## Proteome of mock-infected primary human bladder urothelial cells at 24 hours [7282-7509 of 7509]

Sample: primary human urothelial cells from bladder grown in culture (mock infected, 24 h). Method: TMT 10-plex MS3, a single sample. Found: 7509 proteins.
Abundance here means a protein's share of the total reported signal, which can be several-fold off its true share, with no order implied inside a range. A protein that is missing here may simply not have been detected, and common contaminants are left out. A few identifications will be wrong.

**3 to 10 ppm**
{"gene": "ABHD17A", "name": "Alpha/beta hydrolase domain-containing protein 17A"}
{"gene": "AKAP7", "name": "A-kinase anchor protein 7 isoform gamma"}
{"gene": "AMDHD2", "name": "N-acetylglucosamine-6-phosphate deacetylase"}
{"gene": "ANKRD10", "name": "Ankyrin repeat domain-containing protein 10"}
{"gene": "ANKRD16", "name": "Ankyrin repeat domain-containing protein 16"}
{"gene": "ANKRD40", "name": "Ankyrin repeat domain-containing protein 40"}
{"gene": "ANTKMT", "name": "Adenine nucleotide translocase lysine N-methyltransferase"}
{"gene": "AP1S2", "name": "AP-1 complex subunit sigma-2"}
{"gene": "ARG2", "name": "Arginase-2, mitochondrial"}
{"gene": "ARHGAP24", "name": "Rho GTPase-activating protein 24"}
{"gene": "ARHGEF4", "name": "Rho guanine nucleotide exchange factor 4"}
{"gene": "ARL4C", "name": "ADP-ribosylation factor-like protein 4C"}
{"gene": "ARMC7", "name": "Armadillo repeat-containing protein 7"}
{"gene": "ARMCX4", "name": "Armadillo repeat-containing X-linked protein 4"}
{"gene": "ASPM", "name": "Abnormal spindle-like microcephaly-associated protein"}
{"gene": "ATP5B", "name": "ATP synthase subunit beta, mitochondrial"}
{"gene": "ATP6V0C", "name": "V-type proton ATPase 16 kDa proteolipid subunit c"}
{"gene": "B4GAT1", "name": "Beta-1,4-glucuronyltransferase 1"}
{"gene": "BLNK", "name": "B-cell linker protein"}
{"gene": "BLOC1S3", "name": "Biogenesis of lysosome-related organelles complex 1 subunit 3"}
{"gene": "BLTP1", "name": "Bridge-like lipid transfer protein family member 1"}
{"gene": "BRMS1", "name": "Breast cancer metastasis-suppressor 1"}
{"gene": "BTN2A1", "name": "Butyrophilin subfamily 2 member A1"}
{"gene": "BUB1", "name": "Mitotic checkpoint serine/threonine-protein kinase BUB1"}
{"gene": "C2orf88", "name": "Small membrane A-kinase anchor protein"}
{"gene": "C5orf24", "name": "UPF0461 protein C5orf24"}
{"gene": "CAMK1", "name": "Calcium/calmodulin-dependent protein kinase type 1"}
{"gene": "CAMK2N1", "name": "Calcium/calmodulin-dependent protein kinase II inhibitor 1"}
{"gene": "CAMKMT", "name": "Calmodulin-lysine N-methyltransferase"}
{"gene": "CARD19", "name": "Caspase recruitment domain-containing protein 19"}
{"gene": "CBLB", "name": "E3 ubiquitin-protein ligase CBL-B"}
{"gene": "CCDC102A", "name": "Coiled-coil domain-containing protein 102A"}
{"gene": "CCDC71", "name": "Coiled-coil domain-containing protein 71"}
{"gene": "CCDC92", "name": "Coiled-coil domain-containing protein 92"}
{"gene": "CD99L2", "name": "CD99 antigen-like protein 2"}
{"gene": "CENPN", "name": "Centromere protein N"}
{"gene": "CEP112", "name": "Centrosomal protein of 112 kDa"}
{"gene": "CEP57", "name": "Centrosomal protein of 57 kDa"}
{"gene": "CERS3", "name": "Ceramide synthase 3"}
{"gene": "CGREF1", "name": "Cell growth regulator with EF hand domain protein 1"}
{"gene": "CHCHD7", "name": "Coiled-coil-helix-coiled-coil-helix domain-containing protein 7"}
{"gene": "CIBAR1", "name": "CBY1-interacting BAR domain-containing protein 1"}
{"gene": "CNST", "name": "Consortin"}
{"gene": "COX15", "name": "Heme A synthase COX15"}
{"gene": "CYRIA", "name": "CYFIP-related Rac1 interactor A"}
{"gene": "DCAF11", "name": "DDB1- and CUL4-associated factor 11"}
{"gene": "DCAF12L1", "name": "DDB1- and CUL4-associated factor 12-like protein 1"}
{"gene": "DERL1", "name": "Derlin-1"}
{"gene": "DKK3", "name": "Dickkopf-related protein 3"}
{"gene": "DMWD", "name": "Dystrophia myotonica WD repeat-containing protein"}
{"gene": "DNMT3A", "name": "DNA (cytosine-5)-methyltransferase 3A"}
{"gene": "DOK1", "name": "Docking protein 1"}
{"gene": "DONSON", "name": "Protein downstream neighbor of Son"}
{"gene": "DUSP23", "name": "Dual specificity protein phosphatase 23"}
{"gene": "DZIP3", "name": "E3 ubiquitin-protein ligase DZIP3"}
{"gene": "EAPP", "name": "E2F-associated phosphoprotein"}
{"gene": "ENG", "name": "Endoglin"}
{"gene": "EPHB1", "name": "Ephrin type-B receptor 1"}
{"gene": "EPM2AIP1", "name": "EPM2A-interacting protein 1"}
{"gene": "FAM168A", "name": "Protein FAM168A"}
{"gene": "FAM193B", "name": "Protein FAM193B"}
{"gene": "FAM219B", "name": "Protein FAM219B"}
{"gene": "FAM221A", "name": "Protein FAM221A"}
{"gene": "FBXL2", "name": "F-box/LRR-repeat protein 2"}
{"gene": "FBXO7", "name": "F-box only protein 7"}
{"gene": "FIZ1", "name": "Flt3-interacting zinc finger protein 1"}
{"gene": "FOXM1", "name": "Forkhead box protein M1"}
{"gene": "GALNT16", "name": "Polypeptide N-acetylgalactosaminyltransferase 16"}
{"gene": "GINS1", "name": "DNA replication complex GINS protein PSF1"}
{"gene": "GK5", "name": "Glycerol kinase 5"}
{"gene": "GLCCI1", "name": "Glucocorticoid-induced transcript 1 protein"}
{"gene": "HEG1", "name": "Protein HEG homolog 1"}
{"gene": "HMG20B", "name": "SWI/SNF-related matrix-associated actin-dependent regulator of chromatin subfamily E member 1-related"}
{"gene": "HNF1B", "name": "Hepatocyte nuclear factor 1-beta"}
{"gene": "HOXC10", "name": "Homeobox protein Hox-C10"}
{"gene": "HOXD4", "name": "Homeobox protein Hox-D4"}
{"gene": "HPDL", "name": "4-hydroxyphenylpyruvate dioxygenase-like protein"}
{"gene": "HRH1", "name": "Histamine H1 receptor"}
{"gene": "HSD3B7", "name": "3 beta-hydroxysteroid dehydrogenase type 7"}
{"gene": "HYI", "name": "Putative hydroxypyruvate isomerase"}
{"gene": "ICOSLG", "name": "ICOS ligand"}
{"gene": "IFI30", "name": "Gamma-interferon-inducible lysosomal thiol reductase"}
{"gene": "IFIT3", "name": "Interferon-induced protein with tetratricopeptide repeats 3"}
{"gene": "IFT22", "name": "Intraflagellar transport protein 22 homolog"}
{"gene": "JMY", "name": "Junction-mediating and -regulatory protein"}
{"gene": "KAT6B", "name": "Histone acetyltransferase KAT6B"}
{"gene": "KCTD17", "name": "BTB/POZ domain-containing protein KCTD17"}
{"gene": "KDM4A", "name": "Lysine-specific demethylase 4A"}
{"gene": "KDM4C", "name": "Lysine-specific demethylase 4C"}
{"gene": "KIF18B", "name": "Kinesin-like protein KIF18B"}
{"gene": "KLHL36", "name": "Kelch-like protein 36"}
{"gene": "LAPTM4A", "name": "Lysosomal-associated transmembrane protein 4A"}
{"gene": "LGR4", "name": "Leucine-rich repeat-containing G-protein coupled receptor 4"}
{"gene": "LRMDA", "name": "Leucine-rich melanocyte differentiation-associated protein"}
{"gene": "LRP4", "name": "Low-density lipoprotein receptor-related protein 4"}
{"gene": "LRRC58", "name": "Leucine-rich repeat-containing protein 58"}
{"gene": "LSM11", "name": "U7 snRNA-associated Sm-like protein LSm11"}
{"gene": "MAFF", "name": "Transcription factor MafF"}
{"gene": "MAP3K1", "name": "Mitogen-activated protein kinase kinase kinase 1"}
{"gene": "MEF2D", "name": "Myocyte-specific enhancer factor 2D"}
{"gene": "MOCS1", "name": "Molybdenum cofactor biosynthesis protein 1"}
{"gene": "MPLKIP", "name": "M-phase-specific PLK1-interacting protein"}
{"gene": "MPND", "name": "MPN domain-containing protein"}
{"gene": "MSRB2", "name": "Methionine-R-sulfoxide reductase B2, mitochondrial"}
{"gene": "MT-ATP6", "name": "ATP synthase F(0) complex subunit a"}
{"gene": "MTARC2", "name": "Mitochondrial amidoxime reducing component 2"}
{"gene": "MYBL2", "name": "Myb-related protein B"}
{"gene": "NEMP1", "name": "Nuclear envelope integral membrane protein 1"}
{"gene": "NHLRC3", "name": "NHL repeat-containing protein 3"}
{"gene": "NOL4L", "name": "Nucleolar protein 4-like"}
{"gene": "NPR1", "name": "Atrial natriuretic peptide receptor 1"}
{"gene": "NR1H4", "name": "Bile acid receptor"}
{"gene": "NRK", "name": "Nik-related protein kinase"}
{"gene": "NTAQ1", "name": "Protein N-terminal glutamine amidohydrolase"}
{"gene": "NTHL1", "name": "Endonuclease III-like protein 1"}
{"gene": "NUDT18", "name": "8-oxo-dGDP phosphatase NUDT18"}
{"gene": "OSCP1", "name": "Protein OSCP1"}
{"gene": "P2RX4", "name": "P2X purinoceptor 4"}
{"gene": "PARD3B", "name": "Partitioning defective 3 homolog B"}
{"gene": "PASK", "name": "PAS domain-containing serine/threonine-protein kinase"}
{"gene": "PDE10A", "name": "cAMP and cAMP-inhibited cGMP 3',5'-cyclic phosphodiesterase 10A"}
{"gene": "PDF", "name": "Peptide deformylase, mitochondrial"}
{"gene": "PEF1", "name": "Peflin"}
{"gene": "PGGHG", "name": "Protein-glucosylgalactosylhydroxylysine glucosidase"}
{"gene": "PIAS1", "name": "E3 SUMO-protein ligase PIAS1"}
{"gene": "PIAS3", "name": "E3 SUMO-protein ligase PIAS3"}
{"gene": "PIMREG", "name": "PICALM interacting mitotic regulator"}
{"gene": "PKIB", "name": "cAMP-dependent protein kinase inhibitor beta"}
{"gene": "PKIG", "name": "cAMP-dependent protein kinase inhibitor gamma"}
{"gene": "PLAUR", "name": "Urokinase plasminogen activator surface receptor"}
{"gene": "PLEKHA4", "name": "Pleckstrin homology domain-containing family A member 4"}
{"gene": "PLEKHB2", "name": "Pleckstrin homology domain-containing family B member 2"}
{"gene": "PPCDC", "name": "Phosphopantothenoylcysteine decarboxylase"}
{"gene": "PRKD3", "name": "Serine/threonine-protein kinase D3"}
{"gene": "PRMT6", "name": "Protein arginine N-methyltransferase 6"}
{"gene": "PRODH", "name": "Proline dehydrogenase 1, mitochondrial"}
{"gene": "PROS1", "name": "Vitamin K-dependent protein S"}
{"gene": "PRR14", "name": "Proline-rich protein 14"}
{"gene": "PRSS22", "name": "Brain-specific serine protease 4"}
{"gene": "PSAP", "name": "Prosaposin"}
{"gene": "PSMG4", "name": "Proteasome assembly chaperone 4"}
{"gene": "PYGM", "name": "Glycogen phosphorylase, muscle form"}
{"gene": "RASGRF2", "name": "Ras-specific guanine nucleotide-releasing factor 2"}
{"gene": "RBKS", "name": "Ribokinase"}
{"gene": "RBM48", "name": "RNA-binding protein 48"}
{"gene": "RELL1", "name": "RELT-like protein 1"}
{"gene": "RETREG2", "name": "Reticulophagy regulator 2"}
{"gene": "RFT1", "name": "Man(5)GlcNAc(2)-PP-dolichol translocation protein RFT1"}
{"gene": "RFXAP", "name": "Regulatory factor X-associated protein"}
{"gene": "RHBDD2", "name": "Rhomboid domain-containing protein 2"}
{"gene": "RNF130", "name": "E3 ubiquitin-protein ligase RNF130"}
{"gene": "RNF138", "name": "E3 ubiquitin-protein ligase RNF138"}
{"gene": "RNF187", "name": "E3 ubiquitin-protein ligase RNF187"}
{"gene": "RNF19A", "name": "E3 ubiquitin-protein ligase RNF19A"}
{"gene": "RNF39", "name": "RING finger protein 39"}
{"gene": "ROR1", "name": "Inactive tyrosine-protein kinase transmembrane receptor ROR1"}
{"gene": "RPP25", "name": "Ribonuclease P protein subunit p25"}
{"gene": "RUSC1", "name": "AP-4 complex accessory subunit RUSC1"}
{"gene": "RUSC2", "name": "AP-4 complex accessory subunit RUSC2"}
{"gene": "SAT2", "name": "Thialysine N-epsilon-acetyltransferase"}
{"gene": "SCAMP2", "name": "Secretory carrier-associated membrane protein 2"}
{"gene": "SELENOM", "name": "Selenoprotein M"}
{"gene": "SETD6", "name": "N-lysine methyltransferase SETD6"}
{"gene": "SETD9", "name": "SET domain-containing protein 9"}
{"gene": "SFMBT1", "name": "Scm-like with four MBT domains protein 1"}
{"gene": "SHISA2", "name": "Protein shisa-2 homolog"}
{"gene": "SIDT2", "name": "SID1 transmembrane family member 2"}
{"gene": "SLC22A4", "name": "Solute carrier family 22 member 4"}
{"gene": "SLC25A35", "name": "Solute carrier family 25 member 35"}
{"gene": "SLC37A4", "name": "Glucose-6-phosphate exchanger SLC37A4"}
{"gene": "SLC38A10", "name": "Solute carrier family 38 member 10"}
{"gene": "SLFN11", "name": "Schlafen family member 11"}
{"gene": "SMIM20", "name": "Small integral membrane protein 20"}
{"gene": "SMPDL3A", "name": "Cyclic GMP-AMP phosphodiesterase SMPDL3A"}
{"gene": "SP4", "name": "Transcription factor Sp4"}
{"gene": "SP6", "name": "Transcription factor Sp6"}
{"gene": "SPPL2B", "name": "Signal peptide peptidase-like 2B"}
{"gene": "SREBF1", "name": "Sterol regulatory element-binding protein 1"}
{"gene": "SSX2IP", "name": "Afadin- and alpha-actinin-binding protein"}
{"gene": "STAMBPL1", "name": "AMSH-like protease"}
{"gene": "STAT5B", "name": "Signal transducer and activator of transcription 5B"}
{"gene": "SYVN1", "name": "E3 ubiquitin-protein ligase synoviolin"}
{"gene": "TBC1D16", "name": "TBC1 domain family member 16"}
{"gene": "TBC1D25", "name": "TBC1 domain family member 25"}
{"gene": "TCEA2", "name": "Transcription elongation factor A protein 2"}
{"gene": "TEC", "name": "Tyrosine-protein kinase Tec"}
{"gene": "TFDP2", "name": "Transcription factor Dp-2"}
{"gene": "THUMPD2", "name": "U6 snRNA (guanine-N(2))-methyltransferase THUMPD2"}
{"gene": "TIMP1", "name": "Metalloproteinase inhibitor 1"}
{"gene": "TINAG", "name": "Tubulointerstitial nephritis antigen"}
{"gene": "TNFAIP8L3", "name": "Tumor necrosis factor alpha-induced protein 8-like protein 3"}
{"gene": "TP53I11", "name": "Tumor protein p53-inducible protein 11"}
{"gene": "TRIM27", "name": "Zinc finger protein RFP"}
{"gene": "TRNAU1AP", "name": "tRNA selenocysteine 1-associated protein 1"}
{"gene": "TRPV2", "name": "Transient receptor potential cation channel subfamily V member 2"}
{"gene": "TUBAL3", "name": "Tubulin alpha chain-like 3"}
{"gene": "TUSC2", "name": "Tumor suppressor candidate 2"}
{"gene": "UFM1", "name": "Ubiquitin-fold modifier 1"}
{"gene": "ULK4", "name": "Serine/threonine-protein kinase ULK4"}
{"gene": "UNC93B1", "name": "Protein unc-93 homolog B1"}
{"gene": "USF1", "name": "Upstream stimulatory factor 1"}
{"gene": "USP21", "name": "Ubiquitin carboxyl-terminal hydrolase 21"}
{"gene": "VASN", "name": "Vasorin"}
{"gene": "WHAMM", "name": "WASP homolog-associated protein with actin, membranes and microtubules"}
{"gene": "XIRP2", "name": "Xin actin-binding repeat-containing protein 2"}
{"gene": "YAF2", "name": "YY1-associated factor 2"}
{"gene": "ZBTB10", "name": "Zinc finger and BTB domain-containing protein 10"}
{"gene": "ZC3H3", "name": "Zinc finger CCCH domain-containing protein 3"}
{"gene": "ZFAND1", "name": "AN1-type zinc finger protein 1"}
{"gene": "ZNF362", "name": "Zinc finger protein 362"}
{"gene": "ZNF746", "name": "Zinc finger protein 746"}
{"gene": "ZNF827", "name": "Zinc finger protein 827"}
{"gene": "ZNG1A", "name": "Zinc-regulated GTPase metalloprotein activator 1A"}

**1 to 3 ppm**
{"gene name": "BAIAP2L2", "name": "BAR/IMD domain-containing adapter protein 2-like 2"}
{"gene name": "CABLES1", "name": "CDK5 and ABL1 enzyme substrate 1"}
{"gene name": "COBLL1", "name": "Cordon-bleu protein-like 1"}
{"gene name": "EVA1A", "name": "Protein eva-1 homolog A"}
{"gene name": "GPR143", "name": "G-protein coupled receptor 143"}
{"gene name": "HNF1A", "name": "Hepatocyte nuclear factor 1-alpha"}
{"gene name": "JADE1", "name": "Protein Jade-1"}
{"gene name": "MINDY4", "name": "Probable ubiquitin carboxyl-terminal hydrolase MINDY-4"}
{"gene name": "NPNT", "name": "Nephronectin"}
{"gene name": "PIP4P2", "name": "Type 2 phosphatidylinositol 4,5-bisphosphate 4-phosphatase"}
{"gene name": "RASSF8", "name": "Ras association domain-containing protein 8"}
{"gene name": "SATB2", "name": "DNA-binding protein SATB2"}
{"gene name": "SLC2A13", "name": "Proton myo-inositol cotransporter"}
{"gene name": "SLC39A7", "name": "Zinc transporter SLC39A7"}
{"gene name": "SLITRK4", "name": "SLIT and NTRK-like protein 4"}